Whole-cell proteome of human MDA-MB-231 breast cancer cells treated with a RIPK1 degrader, its inactive control or vehicle (rows 1–464 of 5576)

MDA-MB-231 is a human triple-negative breast cancer cell line with mesenchymal-like features. The cells were exposed for 6 hours to DMSO, to LD4172 or to LD4172-NC. LD4172 is a PROTAC that recruits the VHL ubiquitin ligase to RIPK1, a kinase and scaffold in TNF signalling, so that RIPK1 is degraded. LD4172-NC carries the same RIPK1 binder but cannot engage VHL. Material from all conditions was combined, so this list describes the general protein content of these cells rather than a treatment effect.

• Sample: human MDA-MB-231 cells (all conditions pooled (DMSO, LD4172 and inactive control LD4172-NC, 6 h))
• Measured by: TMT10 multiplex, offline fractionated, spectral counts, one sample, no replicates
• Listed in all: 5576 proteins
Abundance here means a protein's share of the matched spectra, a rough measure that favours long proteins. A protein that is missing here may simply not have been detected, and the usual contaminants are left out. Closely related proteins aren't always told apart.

• ACTB [P60709] | 1.1%
• PLEC [Q15149] | 0.57%
• VIM [P08670] | 0.51%
• MYH9 [P35579] | 0.48%
• FLNA [P21333] | 0.44%
• AHNAK [Q09666] | 0.28%
• LMNA [P02545] | 0.27%
• TUBB [P07437] | 0.26%
• DYNC1H1 [Q14204] | 0.26%
• ACTN4 [O43707] | 0.26%
• TLN1 [Q9Y490] | 0.25%
• SPTBN1 [Q01082] | 0.25%
• HSP90AB1 [P08238] | 0.25%
• HSPA8 [P11142] | 0.23%
• FLNB [O75369] | 0.22%
• SPTAN1 [Q13813] | 0.21%
• PRKDC [P78527] | 0.2%
• LDHA [P00338] | 0.2%
• DST [Q03001] | 0.19%
• HSPA5 [P11021] | 0.19%
• FLNC [Q14315] | 0.19%
• ANXA2 [P07355] | 0.19%
• KRT19 [P08727] | 0.19%
• PKM [P14618] | 0.19%
• MACF1 [Q9UPN3] | 0.18%
• GAPDH [P04406] | 0.18%
• DSP [P15924] | 0.17%
• MSN [P26038] | 0.17%
• VCL [P18206] | 0.16%
• KRT18 [P05783] | 0.16%
• KRT8 [P05787] | 0.16%
• ENO1 [P06733] | 0.15%
• RPS27A [P62979] | 0.15%
• CLTC [Q00610] | 0.15%
• HUWE1 [Q7Z6Z7] | 0.15%
• FASN [P49327] | 0.15%
• EEF1A1/EEF1A1P5 [P68104] | 0.14%
• RRBP1 [Q9P2E9] | 0.14%
• HSP90B1 [P14625] | 0.14%
• EEF2 [P13639] | 0.14%
• IQGAP1 [P46940] | 0.13%
• MKI67 [P46013] | 0.13%
• HNRNPA2B1 [P22626] | 0.13%
• ALDOA [P04075] | 0.12%
• TGM2 [P21980] | 0.12%
• EIF3A [Q14152] | 0.12%
• UTRN [P46939] | 0.12%
• VCP [P55072] | 0.12%
• PGK1 [P00558] | 0.12%
• MYOF [Q9NZM1] | 0.11%
• TPM3 [P06753] | 0.11%
• NUMA1 [Q14980] | 0.11%
• TPR [P12270] | 0.11%
• CKAP4 [Q07065] | 0.11%
• GCN1 [Q92616] | 0.11%
• HSPA9 [P38646] | 0.11%
• GOLGB1 [Q14789] | 0.1%
• S100A6 [P06703] | 0.1%
• HSPD1 [P10809] | 0.1%
• HSP90AA1 [P07900] | 0.1%
• YWHAE [P62258] | 0.1%
• ITGB1 [P05556] | 0.1%
• P4HB [P07237] | 0.1%
• RANBP2 [P49792] | 0.1%
• KTN1 [Q86UP2] | 0.1%
• P62158 (Calmodulin) | 0.099%
• LGALS1 [P09382] | 0.097%
• ATP1A1 [P05023] | 0.097%
• ANXA1 [P04083] | 0.097%
• LMO7 [Q8WWI1] | 0.097%
• H4C1 [P62805] | 0.096%
• NCL [P19338] | 0.095%
• HNRNPM [P52272] | 0.095%
• LRPPRC [P42704] | 0.095%
• ACLY [P53396] | 0.095%
• PDIA4 [P13667] | 0.095%
• HSPA4 [P34932] | 0.093%
• MAP1B [P46821] | 0.092%
• UBR4 [Q5T4S7] | 0.092%
• GANAB [Q14697] | 0.092%
• TUBA1B [P68363] | 0.092%
• TPI1 [P60174] | 0.09%
• PDIA3 [P30101] | 0.09%
• CCN1 [O00622] | 0.09%
• H2BC12/H2BC12L/H2BC5/… [O60814] | 0.09%
• LMNB2 [Q03252] | 0.09%
• PCBP1 [Q15365] | 0.09%
• STIP1 [P31948] | 0.089%
• PRDX1 [Q06830] | 0.087%
• ACTN1 [P12814] | 0.087%
• CCT4 [P50991] | 0.087%
• RNF213 [Q63HN8] | 0.086%
• MTHFD1 [P11586] | 0.084%
• EPRS1 [P07814] | 0.084%
• SND1 [Q7KZF4] | 0.084%
• CALR [P27797] | 0.084%
• PFN1 [P07737] | 0.083%
• EEA1 [Q15075] | 0.083%
• MYL12B/MYL12A [O14950] | 0.083%
• CD44 [P16070] | 0.081%
• ANXA5 [P08758] | 0.081%
• DHX9 [Q08211] | 0.081%
• NASP [P49321] | 0.081%
• CCT2 [P78371] | 0.081%
• CCT3 [P49368] | 0.081%
• ANXA6 [P08133] | 0.08%
• PGM1 [P36871] | 0.08%
• VARS1 [P26640] | 0.08%
• TNKS1BP1 [Q9C0C2] | 0.079%
• ITPR3 [Q14573] | 0.079%
• HNRNPU [Q00839] | 0.079%
• THBS1 [P07996] | 0.079%
• EIF4G1 [Q04637] | 0.079%
• CCT8 [P50990] | 0.079%
• KRT7 [P08729] | 0.077%
• GOLGA4 [Q13439] | 0.077%
• DNMT1 [P26358] | 0.076%
• PABPC1 [P11940] | 0.076%
• KIF5B [P33176] | 0.076%
• MYH10 [P35580] | 0.076%
• CAD [P27708] | 0.074%
• SYNE2 [Q8WXH0] | 0.074%
• H2AX [P16104] | 0.073%
• EIF3C [Q99613] | 0.073%
• SMC1A [Q14683] | 0.073%
• GDI1 [P31150] | 0.073%
• HNRNPK [P61978] | 0.073%
• WDR1 [O75083] | 0.073%
• PDCD6IP [Q8WUM4] | 0.071%
• AKAP9 [Q99996] | 0.071%
• CAST [P20810] | 0.071%
• CENPF [P49454] | 0.071%
• CSDE1 [O75534] | 0.07%
• PPIA [P62937] | 0.07%
• TRIP11 [Q15643] | 0.07%
• HDLBP [Q00341] | 0.07%
• PRPF8 [Q6P2Q9] | 0.07%
• RPS3 [P23396] | 0.07%
• HSPA1A [P0DMV8] | 0.07%
• TCP1 [P17987] | 0.068%
• USP9X [Q93008] | 0.068%
• ATP5F1B [P06576] | 0.068%
• SMC3 [Q9UQE7] | 0.068%
• LMNB1 [P20700] | 0.067%
• TOP2A [P11388] | 0.067%
• DARS1 [P14868] | 0.067%
• TAGLN2 [P37802] | 0.067%
• EIF4A1 [P60842] | 0.067%
• HK1 [P19367] | 0.067%
• MCM3 [P25205] | 0.067%
• HECTD1 [Q9ULT8] | 0.067%
• LASP1 [Q14847] | 0.067%
• ATP5F1A [P25705] | 0.065%
• CLIP1 [P30622] | 0.064%
• YLPM1 [P49750] | 0.064%
• DDB1 [Q16531] | 0.064%
• RAD50 [Q92878] | 0.064%
• NPM1 [P06748] | 0.064%
• UBA1 [P22314] | 0.064%
• EEF1D [P29692] | 0.064%
• EIF4B [P23588] | 0.064%
• EEF1G [P26641] | 0.064%
• PCNT [O95613] | 0.064%
• MYL6 [P60660] | 0.063%
• HYOU1 [Q9Y4L1] | 0.063%
• MATR3 [P43243] | 0.063%
• ITGB4 [P16144] | 0.063%
• KHSRP [Q92945] | 0.063%
• LIMA1 [Q9UHB6] | 0.061%
• CSE1L [P55060] | 0.061%
• CAPZB [P47756] | 0.061%
• SF3B3 [Q15393] | 0.061%
• FN1 [P02751] | 0.061%
• SNRNP200 [O75643] | 0.061%
• ILF3 [Q12906] | 0.06%
• MIA3 [Q5JRA6] | 0.06%
• CFL1 [P23528] | 0.06%
• HNRNPA1 [P09651] | 0.06%
• LARS1 [Q9P2J5] | 0.06%
• RPS3A [P61247] | 0.06%
• TPM4 [P67936] | 0.058%
• CAPN2 [P17655] | 0.058%
• RNH1 [P13489] | 0.058%
• KPNB1 [Q14974] | 0.058%
• RBMX [P38159] | 0.058%
• SRRM2 [Q9UQ35] | 0.058%
• EZR [P15311] | 0.058%
• PLS3 [P13797] | 0.058%
• IGF2R [P11717] | 0.057%
• PRRC2C [Q9Y520] | 0.057%
• PPP1R12A [O14974] | 0.057%
• CANX [P27824] | 0.057%
• LRP1 [Q07954] | 0.057%
• COL12A1 [Q99715] | 0.057%
• MAP4 [P27816] | 0.057%
• CNOT1 [A5YKK6] | 0.055%
• SMC2 [O95347] | 0.055%
• HNRNPL [P14866] | 0.055%
• YBX1 [P67809] | 0.055%
• ROCK1 [Q13464] | 0.055%
• SLK [Q9H2G2] | 0.055%
• AHNAK2 [Q8IVF2] | 0.055%
• H3C1/H3-4/H3C15 [P68431] | 0.055%
• EIF3B [P55884] | 0.055%
• SRSF1 [Q07955] | 0.055%
• TARS1 [P26639] | 0.055%
• TJP1 [Q07157] | 0.054%
• YWHAZ [P63104] | 0.054%
• MYO18A [Q92614] | 0.054%
• CUL4B [Q13620] | 0.054%
• GOLGA3 [Q08378] | 0.054%
• CKAP5 [Q14008] | 0.054%
• MYO6 [Q9UM54] | 0.054%
• DDX21 [Q9NR30] | 0.054%
• RPS4X [P62701] | 0.054%
• COPA [P53621] | 0.054%
• PC [P11498] | 0.052%
• PDLIM5 [Q96HC4] | 0.052%
• KIF2C [Q99661] | 0.052%
• AFDN [P55196] | 0.052%
• DDX3X [O00571] | 0.052%
• CAND1 [Q86VP6] | 0.052%
• PARK7 [Q99497] | 0.052%
• DDX5 [P17844] | 0.052%
• AARS1 [P49588] | 0.052%
• FKBP4 [Q02790] | 0.052%
• STMN1 [P16949] | 0.052%
• ATP2A2 [P16615] | 0.052%
• PFKP [Q01813] | 0.052%
• ABCF1 [Q8NE71] | 0.052%
• ANXA3 [P12429] | 0.052%
• RAI14 [Q9P0K7] | 0.052%
• PPP2R1A [P30153] | 0.052%
• TXNDC5 [Q8NBS9] | 0.052%
• DCTN1 [Q14203] | 0.052%
• COPB2 [P35606] | 0.051%
• TFRC [P02786] | 0.051%
• CTNNA1 [P35221] | 0.051%
• SUPT16H [Q9Y5B9] | 0.051%
• UBR5 [O95071] | 0.051%
• IQGAP3 [Q86VI3] | 0.051%
• PLIN3 [O60664] | 0.051%
• NONO [Q15233] | 0.051%
• THRAP3 [Q9Y2W1] | 0.051%
• BOD1L1 [Q8NFC6] | 0.051%
• CLUH [O75153] | 0.051%
• RPN1 [P04843] | 0.051%
• ROCK2 [O75116] | 0.051%
• CCT5 [P48643] | 0.051%
• LIMCH1 [Q9UPQ0] | 0.049%
• EHBP1L1 [Q8N3D4] | 0.049%
• SAFB2 [Q14151] | 0.049%
• LAMB3 [Q13751] | 0.049%
• XRCC5 [P13010] | 0.049%
• MARCKS [P29966] | 0.049%
• PSMD2 [Q13200] | 0.049%
• NUP93 [Q8N1F7] | 0.049%
• TJP2 [Q9UDY2] | 0.049%
• NAA15 [Q9BXJ9] | 0.049%
• SRRT [Q9BXP5] | 0.049%
• CCT7 [Q99832] | 0.049%
• ACACA [Q13085] | 0.049%
• ANXA7 [P20073] | 0.048%
• ARHGEF1 [Q92888] | 0.048%
• POLD1 [P28340] | 0.048%
• AHCY [P23526] | 0.048%
• MVP [Q14764] | 0.048%
• HSPA4L [O95757] | 0.048%
• HNRNPH1 [P31943] | 0.048%
• DNM2 [P50570] | 0.048%
• KLC2 [Q9H0B6] | 0.048%
• DNM1L [O00429] | 0.048%
• TMPO [P42166] | 0.048%
• TRIP12 [Q14669] | 0.048%
• SON [P18583] | 0.048%
• TRIM28 [Q13263] | 0.048%
• HSPB1 [P04792] | 0.048%
• HLA-A [P04439] | 0.048%
• TKT [P29401] | 0.048%
• TP53BP1 [Q12888] | 0.048%
• PRKCSH [P14314] | 0.048%
• CEP170 [Q5SW79] | 0.047%
• CALU [O43852] | 0.047%
• TALDO1 [P37837] | 0.047%
• USP24 [Q9UPU5] | 0.047%
• SRP68 [Q9UHB9] | 0.047%
• PSMC5 [P62195] | 0.047%
• EIF2S1 [P05198] | 0.047%
• NAMPT [P43490] | 0.047%
• IMPDH2 [P12268] | 0.047%
• UACA [Q9BZF9] | 0.047%
• PHF3 [Q92576] | 0.047%
• RPS16 [P62249] | 0.047%
• HNRNPA3 [P51991] | 0.047%
• ANKHD1 [Q8IWZ3] | 0.047%
• LRBA [P50851] | 0.047%
• GFPT1 [Q06210] | 0.047%
• CLASP1 [Q7Z460] | 0.047%
• TNC [P24821] | 0.047%
• EIF4G3 [O43432] | 0.047%
• SUPT6H [Q7KZ85] | 0.047%
• AGRN [O00468] | 0.047%
• PARP1 [P09874] | 0.047%
• DHX15 [O43143] | 0.047%
• MYO1C [O00159] | 0.045%
• PPM1G [O15355] | 0.045%
• CAPN1 [P07384] | 0.045%
• PRDX6 [P30041] | 0.045%
• PRPF6 [O94906] | 0.045%
• SVIL [O95425] | 0.045%
• ATXN2L [Q8WWM7] | 0.045%
• ACADVL [P49748] | 0.045%
• CLIC1 [O00299] | 0.045%
• PPIB [P23284] | 0.045%
• RCN1 [Q15293] | 0.045%
• LUZP1 [Q86V48] | 0.045%
• SHMT2 [P34897] | 0.045%
• TOP1 [P11387] | 0.045%
• ZNF185 [O15231] | 0.045%
• SEPTIN7 [Q16181] | 0.045%
• RPL3 [P39023] | 0.045%
• AKR1B1 [P15121] | 0.045%
• ANXA4 [P09525] | 0.045%
• USO1 [O60763] | 0.045%
• CPD [O75976] | 0.045%
• KIF11 [P52732] | 0.045%
• ARCN1 [P48444] | 0.045%
• ARHGEF2 [Q92974] | 0.045%
• SMC4 [Q9NTJ3] | 0.045%
• IMMT [Q16891] | 0.045%
• FXR2 [P51116] | 0.045%
• RPS18 [P62269] | 0.044%
• S100A11 [P31949] | 0.044%
• HARS1 [P12081] | 0.044%
• PTBP1 [P26599] | 0.044%
• DOCK7 [Q96N67] | 0.044%
• NUP205 [Q92621] | 0.044%
• PDCD11 [Q14690] | 0.044%
• IARS1 [P41252] | 0.044%
• SSB [P05455] | 0.044%
• ECPAS [Q5VYK3] | 0.044%
• SMCHD1 [A6NHR9] | 0.044%
• FLII [Q13045] | 0.044%
• SRSF6 [Q13247] | 0.044%
• GSTP1 [P09211] | 0.044%
• SEPTIN9 [Q9UHD8] | 0.044%
• CHD4 [Q14839] | 0.044%
• SPAG9 [O60271] | 0.044%
• GLUD1 [P00367] | 0.044%
• DPP3 [Q9NY33] | 0.044%
• LAMA5 [O15230] | 0.044%
• COPB1 [P53618] | 0.044%
• EPS8L2 [Q9H6S3] | 0.044%
• EIF2S2 [P20042] | 0.044%
• USP47 [Q96K76] | 0.044%
• VDAC1 [P21796] | 0.044%
• RIF1 [Q5UIP0] | 0.044%
• COPG1 [Q9Y678] | 0.042%
• IPO5 [O00410] | 0.042%
• MYCBP2 [O75592] | 0.042%
• NES [P48681] | 0.042%
• ANLN [Q9NQW6] | 0.042%
• MDN1 [Q9NU22] | 0.042%
• PSMC6 [P62333] | 0.042%
• PSMA6 [P60900] | 0.042%
• PDS5A [Q29RF7] | 0.042%
• OPA1 [O60313] | 0.042%
• GPI [P06744] | 0.042%
• GLG1 [Q92896] | 0.042%
• YWHAQ [P27348] | 0.042%
• ARFGEF2 [Q9Y6D5] | 0.042%
• POLR2A [P24928] | 0.042%
• MTA2 [O94776] | 0.042%
• HIP1R [O75146] | 0.042%
• G6PD [P11413] | 0.042%
• NOP56 [O00567] | 0.042%
• TMF1 [P82094] | 0.042%
• HTATSF1 [O43719] | 0.042%
• CTTN [Q14247] | 0.042%
• MPRIP [Q6WCQ1] | 0.042%
• GRIPAP1 [Q4V328] | 0.042%
• CROCC [Q5TZA2] | 0.042%
• CAP1 [Q01518] | 0.042%
• AKAP13 [Q12802] | 0.042%
• RPL7 [P18124] | 0.042%
• SF3B2 [Q13435] | 0.041%
• GEMIN5 [Q8TEQ6] | 0.041%
• GPD2 [P43304] | 0.041%
• RBM14 [Q96PK6] | 0.041%
• TUFM [P49411] | 0.041%
• CYFIP1 [Q7L576] | 0.041%
• RPS9 [P46781] | 0.041%
• HNRNPD [Q14103] | 0.041%
• XRCC6 [P12956] | 0.041%
• SFPQ [P23246] | 0.041%
• SRP72 [O76094] | 0.041%
• SEC31A [O94979] | 0.041%
• SPEN [Q96T58] | 0.041%
• TACC1 [O75410] | 0.041%
• ERBIN [Q96RT1] | 0.041%
• RUVBL2 [Q9Y230] | 0.041%
• AHCTF1 [Q8WYP5] | 0.041%
• NME2 [P22392] | 0.041%
• EIF3E [P60228] | 0.041%
• DPYSL2 [Q16555] | 0.041%
• HNRNPR [O43390] | 0.041%
• ITGA3 [P26006] | 0.041%
• CALD1 [Q05682] | 0.041%
• AP2B1 [P63010] | 0.041%
• NSFL1C [Q9UNZ2] | 0.039%
• LAP3 [P28838] | 0.039%
• PSMC2 [P35998] | 0.039%
• LTA4H [P09960] | 0.039%
• XPO5 [Q9HAV4] | 0.039%
• RBM25 [P49756] | 0.039%
• TOR1AIP1 [Q5JTV8] | 0.039%
• BICD2 [Q8TD16] | 0.039%
• ACO1 [P21399] | 0.039%
• MYLK [Q15746] | 0.039%
• NIPBL [Q6KC79] | 0.039%
• NSF [P46459] | 0.039%
• TRIO [O75962] | 0.039%
• NFKB2 [Q00653] | 0.039%
• PLXNB2 [O15031] | 0.039%
• ATIC [P31939] | 0.039%
• NNT [Q13423] | 0.039%
• SFN [P31947] | 0.039%
• DDX6 [P26196] | 0.039%
• ERC1 [Q8IUD2] | 0.039%
• KIAA1217 [Q5T5P2] | 0.039%
• CENPE [Q02224] | 0.039%
• RPL6 [Q02878] | 0.039%
• RNF40 [O75150] | 0.039%
• AHSA1 [O95433] | 0.039%
• RPL13 [P26373] | 0.039%
• ZFR [Q96KR1] | 0.039%
• TRIP10 [Q15642] | 0.039%
• ACSL3 [O95573] | 0.039%
• HK2 [P52789] | 0.039%
• RACK1 [P63244] | 0.039%
• MDH2 [P40926] | 0.039%
• SART1 [O43290] | 0.039%
• ACIN1 [Q9UKV3] | 0.039%
• PCM1 [Q15154] | 0.039%
• CDC42BPA [Q5VT25] | 0.039%
• ITPRID2 [P28290] | 0.039%
• LARP1 [Q6PKG0] | 0.039%
• UNC45A [Q9H3U1] | 0.039%
• NPEPPS [P55786] | 0.039%
• NUDC [Q9Y266] | 0.039%
• MAPRE1 [Q15691] | 0.038%
• PNN [Q9H307] | 0.038%
• LAMC1 [P11047] | 0.038%
• DDX39B [Q13838] | 0.038%
• YARS1 [P54577] | 0.038%
• ALDH9A1 [P49189] | 0.038%
• LRRFIP1 [Q32MZ4] | 0.038%
• PNPLA6 [Q8IY17] | 0.038%
• MCM2 [P49736] | 0.038%
• PLCB3 [Q01970] | 0.038%
• DHX30 [Q7L2E3] | 0.038%
• SMARCA5 [O60264] | 0.038%
• PPL [O60437] | 0.038%
• ACTR3 [P61158] | 0.038%

The top of the list is dominated by cytoskeletal and adhesion proteins (actin, plectin, vimentin, non-muscle myosin-9, filamins, talin, vinculin) together with chaperones and glycolytic enzymes, and the high vimentin fits the mesenchymal character of this line. Because the ranking is based on counts of identified spectra, very large proteins such as plectin, AHNAK, dystonin and MACF1 tend to rank higher than their molar amounts would justify.